VTA1, Vacuolar protein sorting-associated protein VTA1 in Saccharomyces cerevisiae [Q06263]

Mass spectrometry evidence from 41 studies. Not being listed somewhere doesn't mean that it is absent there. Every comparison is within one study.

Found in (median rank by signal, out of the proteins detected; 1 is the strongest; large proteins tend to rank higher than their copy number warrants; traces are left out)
* cultured cells: rank 2000 of 3700 (38 studies, middle half 1600 to 2400)
* colonies: rank 1700 of 2500 (1 study)

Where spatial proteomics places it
* endosome: yeast cells

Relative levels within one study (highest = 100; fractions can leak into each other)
* fractions of cultured cells: cytosol 100, 1,000 g pellet 16, 6,000 g pellet 11, 12,000 g pellet 10, down to 3,000 g pellet 7

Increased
* psr1 psr2 double deletion vs wild type — Saccharomyces cerevisiae P1 strain colonies grown 4 days on GMA medium — 1.6-fold (n=3)
* desiccated and rehydrated soluble fraction vs total lysate — clarified lysate of Saccharomyces cerevisiae BY4742 cells from log-phase culture — 1.9-fold (n=3)

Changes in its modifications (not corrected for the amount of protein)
* S196 phosphorylation (Q06263): starvation vs exponential growth — Saccharomyces cerevisiae BY4741 cells — 1.7-fold lower (n=2)
* S67 phosphorylation (Q06263): rapamycin for 1 h vs untreated, in npr1 deletion cells — Saccharomyces cerevisiae cells grown in synthetic dextrose complete medium — 1.7-fold higher (n=3)